Cgnl1 (Cingulin-like protein 1), Mus musculus

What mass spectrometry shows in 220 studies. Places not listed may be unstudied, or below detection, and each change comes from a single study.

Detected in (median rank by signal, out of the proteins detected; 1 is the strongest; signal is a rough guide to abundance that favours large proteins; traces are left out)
cardiac endothelial cells: no. 290 of 2100 (1 study)
brain endothelial cells: no. 470 of 3700 (6 studies, 190 to 3300)
cerebral microvessels: no. 400 of 2300 (1 study)
forebrain: no. 780 of 7600 (1 study)
glomeruli: no. 910 of 9700 (1 study)
submandibular gland: no. 590 of 3900 (1 study)
podocytes: no. 820 of 5500 (2 studies, 600 to 1000)
sublingual gland: no. 700 of 3900 (1 study)
hepatoma cells: no. 1100 of 8600 (1 study)
kidney tubules: no. 920 of 6100 (2 studies, 840 to 1000)
MH22a cells: no. 940 of 6300 (1 study)
cortical GFP-negative cells: no. 840 of 4700 (1 study)
colon epithelium (Mus musculus with Citrobacter rodentium): no. 980 of 6300 (1 study)
urine: no. 340 of 580 (1 study)
pancreatic cancer cells: no. 1300 of 7100 (1 study)
cornea (Mus musculus with Homo sapiens): no. 470 of 830 (1 study)
type II pneumocytes: no. 700 of 1600 (1 study)
hepatocytes: no. 1600 of 6600 (3 studies, 780 to 2700)
kidney medullary cells: no. 1300 of 4200 (1 study)
LM3 cells: no. 1500 of 5800 (1 study)
lung: no. 1600 of 6300 (15 studies, middle half 1300 to 2500)
reprogrammed hepatocytes: no. 1300 of 3800 (1 study)
kidney glomerulus: no. 1900 of 8800 (1 study)
lung adenocarcinoma cells: no. 1500 of 5500 (1 study)
iKras PDAC cells: no. 1500 of 5100 (1 study)
kidney: no. 1600 of 5200 (23 studies, middle half 860 to 1900)
skin fibroblasts: no. 1700 of 5400 (1 study)
posterior presomitic mesoderm: no. 2000 of 7400 (1 study)
pancreas: no. 2000 of 7400 (2 studies, 560 to 3400)
tenocytes: no. 1900 of 6200 (1 study)
colon epithelial cells: no. 2000 of 6800 (3 studies, 1600 to 2800)
peritoneal exudate cells: no. 1700 of 4700 (1 study)
bEnd.3 cells: no. 1800 of 5300 (2 studies, 750 to 2800)
somites: no. 2100 of 7500 (1 study)
lung fibroblasts: no. 2100 of 7100 (1 study)
renal proximal tubule cells: no. 1200 of 2000 (1 study)
glomerulus: no. 1700 of 4200 (5 studies, 960 to 2100)
peritoneal mast cells: no. 1800 of 4700 (1 study)
anterior presomitic mesoderm: no. 2300 of 7500 (1 study)
ovary: no. 2300 of 7900 (1 study)
cardiac outflow tract: no. 2100 of 6200 (1 study)
blastocyst: no. 1800 of 4400 (3 studies, 1700 to 2400)
peritoneal macrophages: no. 2200 of 6800 (1 study)
alveolar type 2 cells: no. 1700 of 3700 (1 study)
bone marrow-derived macrophages: no. 2600 of 8000 (2 studies, 2300 to 2800)
RIL-175 cells: no. 1300 of 1900 (1 study)
abscess interface (Mus musculus with Staphylococcus aureus): no. 1400 of 2200 (1 study)
lung tumor-derived cells: no. 1400 of 2000 (1 study)
dorsal root ganglion: no. 2900 of 8800 (2 studies, 1900 to 3900)
mini-oocytes: no. 2400 of 6000 (1 study)
liver: no. 2400 of 5400 (52 studies, middle half 1400 to 3100)
large intestine: no. 2800 of 7300 (1 study)
embryo: no. 2500 of 5700 (1 study)
small cell lung cancer cells: no. 2500 of 5700 (1 study)
aorta: no. 2200 of 4200 (2 studies, 1800 to 2600)
circle of Willis: no. 2200 of 4000 (1 study)
sciatic nerve: no. 2900 of 6700 (4 studies, 1900 to 3600)
spinal cord: no. 3000 of 6900 (1 study)
mIMCD3 cells: no. 2600 of 5400 (1 study)
embryonic fibroblasts: no. 2900 of 6500 (9 studies, middle half 2600 to 3300)
brown adipose tissue: no. 2500 of 4700 (5 studies, 850 to 3900)
CLU177 cells: no. 2300 of 4100 (1 study)
gonadal adipose tissue: no. 2900 of 6400 (1 study)
diaphragm: no. 2900 of 6100 (1 study)
MutuDC cells: no. 3100 of 6400 (1 study)
IMG microglial cells: no. 3600 of 8100 (1 study)
epididymal white adipose tissue: no. 3000 of 5500 (2 studies, 2500 to 3500)
visceral adipose tissue: no. 3200 of 6400 (2 studies, 2400 to 4100)
subcutaneous white adipose tissue: no. 3200 of 6100 (1 study)
heart: no. 3000 of 5300 (6 studies, 2100 to 4900)
brain: no. 3600 of 7500 (8 studies, middle half 2800 to 4100)
AML12 cells: no. 2700 of 4100 (3 studies, 2300 to 2800)
subcutaneous adipose tissue: no. 3300 of 6200 (2 studies, 2400 to 4300)
hippocampus: no. 3400 of 6300 (2 studies, 2300 to 4400)
nucleus pulposus: no. 2900 of 4300 (1 study)
thoracic aorta: no. 3900 of 7900 (1 study)
spleen: no. 4000 of 7600 (2 studies, 3800 to 4100)
pelvis: no. 3600 of 6100 (1 study)
Hepa 1-6 cells: no. 4100 of 7800 (1 study)
embryonic stem cells: no. 3300 of 4900 (3 studies, 2800 to 4800)
striatum: no. 4100 of 7700 (2 studies, 3800 to 4500)
femur: no. 3800 of 6200 (1 study)
cerebellum: no. 3900 of 6700 (2 studies, 3600 to 4200)
head: no. 3600 of 5800 (1 study)
paw skin: no. 4100 of 6900 (2 studies, 4000 to 4200)
gonadal white adipocytes: no. 4400 of 7600 (1 study)
fibroblasts: no. 4700 of 7900 (1 study)
stomach: no. 5000 of 7700 (3 studies, 2800 to 5200)
embryo head: no. 4900 of 7400 (1 study)
retina: no. 5100 of 7700 (1 study)
colon: no. 5700 of 8800 (1 study)
cerebral cortex: no. 5700 of 8600 (1 study)

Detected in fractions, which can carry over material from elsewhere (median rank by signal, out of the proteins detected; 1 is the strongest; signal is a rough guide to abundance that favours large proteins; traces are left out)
kidney, integral membranes: no. 140 of 1700 (1 study)
iKras PDAC cells, RNA-bound proteins (OOPS interface): no. 260 of 2600 (1 study)
brain endothelial cells, extracellular vesicles: no. 640 of 4900 (1 study)
kidney, nuclear extract: no. 1100 of 7200 (1 study)
embryonic stem cells, nucleus: no. 900 of 3100 (1 study)
brain microvessels, microvascular fragments: no. 1600 of 9100 (1 study)
early differentiated embryonic stem cells, chromatin: no. 1200 of 4200 (1 study)
small intestinal epithelial cells, membranes: no. 1700 of 6400 (1 study)
liver, nuclear extract: no. 1800 of 6500 (1 study)
lung, nuclear extract: no. 2100 of 7400 (1 study)

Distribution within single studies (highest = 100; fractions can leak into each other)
podocytes 100, mesangial cells 1, glomerular endothelial cells 1
kidney 100, liver 39, brain 16
blastocyst 100
kidney 100, liver 40, brain 26
kidney 100, liver 35, lung 27, large intestine 21, down to brain 9
sciatic nerve 100, dorsal root ganglion 90, paw skin 25, dorsal spinal cord 14
septum 100, olfactory bulb 54, tectum 48, cerebellum 46, down to frontal cortex 32
fractions of 4T1 cells: blebbisomes 100, large extracellular vesicles 81, 2800 g pellet 57, motile vesicles 45, down to small extracellular vesicles 17

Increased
Compound 27 Elovl1 inhibitor (5 days) vs vehicle [cytoplasmic fraction of bone marrow cells from INR leukemic mice co-cultured with bone marrow endothelial cells]: 2.1× (n=3)
T-cadherin siRNA vs control siRNA [C2C12 mouse myotubes]: 3.2× (n=4)
wild-type C. rodentium-attached cells (6 dpi) vs uninfected [EpCAM+ colonic epithelial cells sorted from distal colon of C57BL/6 mice]: 1.8× (n=3)
CRM12 C. rodentium-attached cells (6 dpi) vs uninfected [EpCAM+ colonic epithelial cells sorted from distal colon of C57BL/6 mice]: 1.5× (n=3)
Beng50 vs untreated, wild-type cells [cultured mouse cells with wild-type ZNG1]: quantified only in WT Beng50 (n=4)
Clpp knockout vs control, both with non-targeting siRNA [immortalized mouse embryonic fibroblasts]: 1.9× (n=3)
epiblast-like cells (48 h differentiation) vs naive embryonic stem cells, both wild type [epiblast-like cells differentiated for 48 h from mouse J1 embryonic stem cells vs naive mouse J1 embryonic stem cells cultured in 2i/LIF]: 2.6× (n=3)
Elp3 knockout vs control, both DMSO [mouse EPP2 pancreatic cancer cells with doxycycline-induced Cas9]: 1.6× (n=5)
50 nM rapamycin (40 h) vs DMSO in control cells [mouse EPP2 pancreatic cancer cells with doxycycline-induced Cas9]: 2.1× (n=5)
50 nM rapamycin (40 h) vs DMSO in Ctu1 knockout cells [mouse EPP2 pancreatic cancer cells with doxycycline-induced Cas9]: 1.9× (n=5)
50 nM rapamycin (40 h) vs DMSO in Elp3 knockout cells [mouse EPP2 pancreatic cancer cells with doxycycline-induced Cas9]: 1.5× (n=5)
48 h vs 0 h [mouse embryonic stem cell-derived gastruloids]: 2.8× (n=3)
high-fat diet-induced obesity vs chow-fed control [inguinal white adipose tissue of adult male C57BL/6J mice]: 2.7× (n=5)
4 weeks vs 1 week of age [kidney of C57BL/6J mice]: 1.7× (n=10)
K6W-Ub transgenic vs wild type, at postnatal day 1 [whole lenses of postnatal day 1 C57BL/6J mice]: 1.4× (n=3)
postnatal day 30 vs postnatal day 1, wild type [whole lenses of postnatal day 30 C57BL/6J mice vs whole lenses of postnatal day 1 C57BL/6J mice]: 1.6× (n=3)
hepatocyte Tsc1 knockout with RagA GTP vs wild type [livers of adult female mice after 24 h fasting]: 1.5× (n=4)
Neisseria OMVs (50 µg/mL, 24 h) vs PBS [mouse macrophages in culture]: 5.9× (n=3)
p38a deletion (4-hydroxytamoxifen) vs ethanol vehicle [mouse mammary tumour cells with a conditional p38a (Mapk14) allele, SILAC-labelled cultures]: 1.6× (n=7)
tirapazamine-resistant subline (kept in 5 µM tirapazamine) vs parental line [mouse MH22a hepatoma cells]: 1.6× (n=3)
postnatal day 5 vs day 2 [oocytes isolated from mouse ovaries]: 5.4× (n=6)
4 weeks vs 1 week of age [spleen of C57BL/6J mice]: 1.6× (n=10)

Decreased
trametinib plus nintedanib (3 days) vs untreated [secreted proteins in concentrated culture supernatant of mouse 9091 pancreatic cancer cells]: 2× (n=3)
trametinib plus nintedanib (7 days) vs untreated [secreted proteins in concentrated culture supernatant of mouse 9091 pancreatic cancer cells]: 1.8× (n=3)
FOXO inhibitor vs none, both with L-carnitine under mTOR inhibitor for 5 days [single pre-implantation mouse embryos]: 1.7× (n=5)
CYLD-deficient vs wild-type, day 3 of reprogramming [mouse embryonic fibroblasts and early iPSC colonies during reprogramming with Yamanaka factors]: 1.9× (n=3)
CYLD-deficient vs wild-type, day 4 of reprogramming [mouse embryonic fibroblasts and early iPSC colonies during reprogramming with Yamanaka factors]: 1.7× (n=3)
day 3 vs day 0 of reprogramming, CYLD-deficient [mouse embryonic fibroblasts and early iPSC colonies during reprogramming with Yamanaka factors]: 1.5× (n=3)
2i + LIF medium vs serum + LIF medium [46C mouse embryonic stem cells]: 2.3× (n=2)
6-AN/Cys@ZIF-8 (24 h) vs untreated [mouse Hepa1-6 hepatoma cells]: 2.2× (n=4)
Lrrc58 siRNA A vs scramble siRNA [primary hepatocytes isolated from mouse liver, cultured]: 1.4× (n=5)
interleukin-4 (24 h) vs untreated, in Kdm5b knockout cells [immortalized adult-derived mouse microglial (IMG) cells]: 1.5× (n=3)
unilateral ureteral obstruction vs sham operation [kidney of adult mice]: 3.9× (n=5)
liver-specific Lonp1 knockout vs wild type [liver of mice]: 2× (n=3)
bleomycin vs saline, in Vcan heterozygous mice [lung tissue of mice]: 2.1× (n=3)
LPS (100 ng/ml, 24 h) vs untrained [macrophages differentiated in culture from mouse Hoxb8 progenitors with M-CSF]: 2.1× (n=4)
poly(I:C) (10 µg/ml, 24 h) vs untrained [macrophages differentiated in culture from mouse Hoxb8 progenitors with M-CSF]: 1.8× (n=4)
low arginine vs normal arginine medium, both with DMSO [mouse MBEC4 brain microvascular endothelial cells]: 1.7× (n=3)
low arginine vs normal arginine medium, both with GCN2iB [mouse MBEC4 brain microvascular endothelial cells]: 1.7× (n=3)
CpG vs mock [MutuDC dendritic cell line from mouse]: 5.8× (n=3)
bafilomycin A1 vs mock [MutuDC dendritic cell line from mouse]: 2.4× (n=3)
postnatal day 15 vs day 10 [oocytes isolated from mouse ovaries]: 2.3× (n=6)
cerulein-induced acute pancreatitis vs sham [pancreas of mice]: 1.7× (n=6)
24 h 2D culture of primary hepatocytes vs whole liver [primary hepatocytes isolated from liver of adult male C57BL/6NTac mice and 2D-cultured vs liver of adult male C57BL/6NTac mice]: 2.1× (n=8)

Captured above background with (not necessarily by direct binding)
BMAL1 pull-down vs IgG control, ZT4 [chromatin immunoprecipitates from formaldehyde-crosslinked lung of C57BL/6N mice]: 2.1× (n=3)
Advillin-Cre TurboID vs Cre-negative control, both given biotin water [streptavidin pull-downs from plantar paw skin of adult mice fed biotin water]: 2.5× (n=9)
3XFLAG-YAP pull-down vs 3XFLAG-Ruby pull-down [anti-FLAG pull-downs from conditionally immortalized mouse podocytes (hsMPs) expressing 3XFLAG-tagged protein]: quantified only in YAP bait (n=5)
3XFLAG-TAZ pull-down vs 3XFLAG-Ruby pull-down [anti-FLAG pull-downs from conditionally immortalized mouse podocytes (hsMPs) expressing 3XFLAG-tagged protein]: quantified only in TAZ bait (n=5)

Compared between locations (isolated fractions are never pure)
MoVes vs large EVs [extracellular vesicles from mouse 4T1 breast cancer cells]: 1.8× lower (n=3)
brain capillary fraction vs whole brain lysate [Mus musculus]: 9.5× higher (n=4)
isolated brain endothelial cells vs full brain tissue [Mus musculus]: 86× higher (n=4)
GFP-positive interneurons vs GFP-negative cells, both sham [Mus musculus]: 1.5× higher (n=6)
dorsal spinal cord vs dorsal root ganglia [Mus musculus]: 6.1× lower (n=6)
kidney vs brain [Mus musculus]: 6.1× higher (n=2)
kidney vs brain [Mus musculus]: 3.8× higher (n=2)
kidney vs liver, ZT4 [Mus musculus nuclear extract]: 2.3× higher (n=3)
kidney vs liver, ZT7 [Mus musculus nuclear extract]: 3× higher (n=3)
kidney vs liver, ZT10 [Mus musculus nuclear extract]: 3.1× higher (n=3)
liver vs brain [Mus musculus]: 2.4× higher (n=2)
liver vs brain [Mus musculus]: 1.5× higher (n=2)
lung vs liver, ZT10 [Mus musculus nuclear extract]: 2× higher (n=3)
podocytes vs endothelial cells [Mus musculus]: 170× higher (n=5)

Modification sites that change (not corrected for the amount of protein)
S1266 phosphorylation (Q6AW69): 32 °C vs 37 °C, both in 350 mOsm/l medium [quiescent primary lung fibroblasts from mice, grown to confluence in culture]: 1.4× higher (n=2)
S199 phosphorylation (Q6AW69): chronic insulin vs untreated, both insulin-stimulated [mouse 3T3-L1 adipocytes differentiated in culture]: 4.4× higher (n=4)
S199 phosphorylation (Q6AW69): 24 h of epiblast-like cell induction vs untreated [mouse embryonic stem cells (E14TG2a) differentiated towards epiblast-like cells]: 5.8× higher (n=4)
S199 phosphorylation (Q6AW69): 72 h of epiblast-like cell induction vs untreated [mouse embryonic stem cells (E14TG2a) differentiated towards epiblast-like cells]: 5.2× higher (n=4)
S199 phosphorylation (Q6AW69): 450 mOsm/l medium vs 350 mOsm/l control, both at 37 °C [quiescent primary lung fibroblasts from mice, grown to confluence in culture]: 1.4× higher (n=2)
S199 phosphorylation (Q6AW69): p38a deletion (4-hydroxytamoxifen) vs ethanol vehicle [mouse mammary tumour cells with a conditional p38a (Mapk14) allele, SILAC-labelled cultures, phosphopeptide-enriched]: 2× higher (n=7)
S199 phosphorylation (Q6AW69): Fgfr2 lacking exon 18 overexpression vs GFP [mouse NMuMG mammary epithelial cells stably expressing the indicated construct]: 1.7× lower (n=4)
S203 phosphorylation (Q6AW69): chronic insulin vs untreated, both insulin-stimulated [mouse 3T3-L1 adipocytes differentiated in culture]: 5.2× higher (n=4)
S203 phosphorylation (Q6AW69): 24 h of epiblast-like cell induction vs untreated [mouse embryonic stem cells (E14TG2a) differentiated towards epiblast-like cells]: 3.7× higher (n=4)
S203 phosphorylation (Q6AW69): 72 h of epiblast-like cell induction vs untreated [mouse embryonic stem cells (E14TG2a) differentiated towards epiblast-like cells]: 3.9× higher (n=4)
S203 phosphorylation (Q6AW69): 32 °C vs 37 °C, both in 350 mOsm/l medium [quiescent primary lung fibroblasts from mice, grown to confluence in culture]: 1.3× higher (n=2)
S203 phosphorylation (Q6AW69): p38a deletion (4-hydroxytamoxifen) vs ethanol vehicle [mouse mammary tumour cells with a conditional p38a (Mapk14) allele, SILAC-labelled cultures, phosphopeptide-enriched]: 2.1× higher (n=7)
S203 phosphorylation (Q6AW69): Fgfr2 lacking exon 18 overexpression vs GFP [mouse NMuMG mammary epithelial cells stably expressing the indicated construct]: 1.8× lower (n=4)
S252 phosphorylation (Q6AW69): insulin (100 nM, 10 min) vs no insulin, in control cells [mouse 3T3-L1 adipocytes differentiated in culture]: 4.1× higher (n=6)
S252 phosphorylation (Q6AW69): insulin (100 nM, 10 min) vs no insulin, in dexamethasone-treated cells [mouse 3T3-L1 adipocytes differentiated in culture]: quantified only in dex insulin (n=4)
S252 phosphorylation (Q6AW69): insulin (100 nM, 10 min) vs no insulin, in TNF-treated cells [mouse 3T3-L1 adipocytes differentiated in culture]: 2.8× higher (n=4)
S252 phosphorylation (Q6AW69): cisplatin (5 µM, 4 h) vs untreated [mouse embryonic stem cells grown in SILAC medium]: 1.8× higher (n=6)
S252 phosphorylation (UID14030): 0.1 Gy X-rays vs unirradiated, 0.5 h after irradiation [mouse IB10 embryonic stem cells]: 1.6× lower (n=6)
S252 phosphorylation (Q6AW69): pilocarpine-induced status epilepticus vs mock treatment, both 4 h after, diazepam given to both [hippocampus of adult male C57BL/6N mice]: 1.5× higher (n=4)
S252 phosphorylation (Q6AW69): long-acting glucagon analogue vs vehicle, chow diet [liver of mice]: 2.6× lower (n=4)
S252 phosphorylation (Q6AW69): long-acting glucagon analogue vs vehicle, wild type on high-fat diet [liver of mice]: 2.1× lower (n=4)
S252 phosphorylation (Q6AW69): p38a deletion (4-hydroxytamoxifen) vs ethanol vehicle [mouse mammary tumour cells with a conditional p38a (Mapk14) allele, SILAC-labelled cultures, phosphopeptide-enriched]: 1.8× higher (n=7)
S252 phosphorylation (Q6AW69): full-length Fgfr2 overexpression vs GFP [mouse NMuMG mammary epithelial cells stably expressing the indicated construct]: 1.6× lower (n=4)
S252 phosphorylation (Q6AW69): Fgfr2 lacking exon 18 overexpression vs GFP [mouse NMuMG mammary epithelial cells stably expressing the indicated construct]: 1.7× lower (n=4)
S257 phosphorylation (Q6AW69): chronic insulin vs untreated, both insulin-stimulated [mouse 3T3-L1 adipocytes differentiated in culture]: 4.1× higher (n=4)
S257 phosphorylation (Q6AW69): 32 °C vs 37 °C, both in 350 mOsm/l medium [quiescent primary lung fibroblasts from mice, grown to confluence in culture]: 1.4× higher (n=2)
S257 phosphorylation (Q6AW69): p38a deletion (4-hydroxytamoxifen) vs ethanol vehicle [mouse mammary tumour cells with a conditional p38a (Mapk14) allele, SILAC-labelled cultures, phosphopeptide-enriched]: 2× higher (n=7)
S262 phosphorylation (Q6AW69): chronic insulin vs untreated, both insulin-stimulated [mouse 3T3-L1 adipocytes differentiated in culture]: 4× higher (n=4)
S262 phosphorylation (Q6AW69): TNF vs untreated, both insulin-stimulated [mouse 3T3-L1 adipocytes differentiated in culture]: 1.9× higher (n=4)
S262 phosphorylation (Q6AW69): chronic insulin vs untreated, both unstimulated [mouse 3T3-L1 adipocytes differentiated in culture]: 4.6× higher (n=4)
S262 phosphorylation (Q6AW69): dexamethasone vs untreated, both unstimulated [mouse 3T3-L1 adipocytes differentiated in culture]: 1.7× higher (n=4)
S262 phosphorylation (Q6AW69): TNF vs untreated, both unstimulated [mouse 3T3-L1 adipocytes differentiated in culture]: 2.2× higher (n=4)
S262 phosphorylation (Q6AW69): p38a deletion (4-hydroxytamoxifen) vs ethanol vehicle [mouse mammary tumour cells with a conditional p38a (Mapk14) allele, SILAC-labelled cultures, phosphopeptide-enriched]: 1.6× higher (n=7)
S284 phosphorylation (Q6AW69): chronic insulin vs untreated, both insulin-stimulated [mouse 3T3-L1 adipocytes differentiated in culture]: 2.1× higher (n=4)
S284 phosphorylation (Q6AW69): TNF vs untreated, both insulin-stimulated [mouse 3T3-L1 adipocytes differentiated in culture]: 1.6× higher (n=4)
S284 phosphorylation (Q6AW69): chronic insulin vs untreated, both unstimulated [mouse 3T3-L1 adipocytes differentiated in culture]: 2.4× higher (n=4)
S284 phosphorylation (Q6AW69): TNF vs untreated, both unstimulated [mouse 3T3-L1 adipocytes differentiated in culture]: 1.7× higher (n=4)
S284 phosphorylation (Q6AW69): 72 h of epiblast-like cell induction vs untreated [mouse embryonic stem cells (E14TG2a) differentiated towards epiblast-like cells]: 2.6× higher (n=4)
S284 phosphorylation (Q6AW69): full-length Fgfr2 overexpression vs GFP [mouse NMuMG mammary epithelial cells stably expressing the indicated construct]: 1.5× lower (n=4)
S284 phosphorylation (Q6AW69): Fgfr2 lacking exon 18 overexpression vs GFP [mouse NMuMG mammary epithelial cells stably expressing the indicated construct]: 1.8× lower (n=4)
S298 phosphorylation (Q6AW69): HBSS starvation (1 h) vs fed DMEM, in ULK1-re-expressing cells [ULK1/ULK2 double knockout mouse embryonic fibroblasts]: 1.9× higher (n=5)
S298 phosphorylation (Q6AW69): pilocarpine-induced status epilepticus vs mock treatment, both 24 h after, diazepam given to both [hippocampus of adult male C57BL/6N mice]: 1.6× lower (n=4)
S298 phosphorylation (Q6AW69): Fgfr2 lacking exon 18 overexpression vs GFP [mouse NMuMG mammary epithelial cells stably expressing the indicated construct]: quantified only in GFP control (n=4)
S298 phosphorylation (Q6AW69): Fgfr2 lacking exon 18 vs full-length Fgfr2 [mouse NMuMG mammary epithelial cells stably expressing the indicated construct]: quantified only in Fgfr2-FL (n=4)
S389 phosphorylation (Q6AW69): chronic insulin vs untreated, both insulin-stimulated [mouse 3T3-L1 adipocytes differentiated in culture]: 1.8× higher (n=4)
S389 phosphorylation (Q6AW69): 72 h of epiblast-like cell induction vs untreated [mouse embryonic stem cells (E14TG2a) differentiated towards epiblast-like cells]: 4.2× higher (n=4)
S389 phosphorylation (Q6AW69): 450 mOsm/l medium vs 350 mOsm/l control, both at 37 °C [quiescent primary lung fibroblasts from mice, grown to confluence in culture]: 1.4× higher (n=2)
S415 phosphorylation (Q6AW69): Fgfr2 lacking exon 18 overexpression vs GFP [mouse NMuMG mammary epithelial cells stably expressing the indicated construct]: 1.7× lower (n=4)
S416 phosphorylation (Q6AW69): chronic insulin vs untreated, both insulin-stimulated [mouse 3T3-L1 adipocytes differentiated in culture]: 2× higher (n=4)
S601 phosphorylation (Q6AW69): 72 h of epiblast-like cell induction vs untreated [mouse embryonic stem cells (E14TG2a) differentiated towards epiblast-like cells]: 3.8× higher (n=4)
S601 phosphorylation (Q6AW69): pilocarpine-induced status epilepticus vs mock treatment, both 4 h after, diazepam given to both [hippocampus of adult male C57BL/6N mice]: 1.6× higher (n=4)
S601 phosphorylation (Q6AW69): p38a deletion (4-hydroxytamoxifen) vs ethanol vehicle [mouse mammary tumour cells with a conditional p38a (Mapk14) allele, SILAC-labelled cultures, phosphopeptide-enriched]: 2.5× higher (n=7)
S601 phosphorylation (Q6AW69): Fgfr2 lacking exon 18 overexpression vs GFP [mouse NMuMG mammary epithelial cells stably expressing the indicated construct]: quantified only in GFP control (n=4)
T205 phosphorylation (Q6AW69): 450 mOsm/l medium vs 350 mOsm/l control, both at 37 °C [quiescent primary lung fibroblasts from mice, grown to confluence in culture]: 1.5× higher (n=2)
T250 phosphorylation (Q6AW69): p38a deletion (4-hydroxytamoxifen) vs ethanol vehicle [mouse mammary tumour cells with a conditional p38a (Mapk14) allele, SILAC-labelled cultures, phosphopeptide-enriched]: 1.9× higher (n=7)
T259 phosphorylation (Q6AW69): insulin (100 nM, 10 min) vs no insulin, in control cells [mouse 3T3-L1 adipocytes differentiated in culture]: 2.6× higher (n=6)
Y266 phosphorylation (Q6AW69): dexamethasone vs untreated, both unstimulated [mouse 3T3-L1 adipocytes differentiated in culture]: 1.9× higher (n=4)
Y266 phosphorylation (Q6AW69): p38a deletion (4-hydroxytamoxifen) vs ethanol vehicle [mouse mammary tumour cells with a conditional p38a (Mapk14) allele, SILAC-labelled cultures, phosphopeptide-enriched]: 1.5× higher (n=7)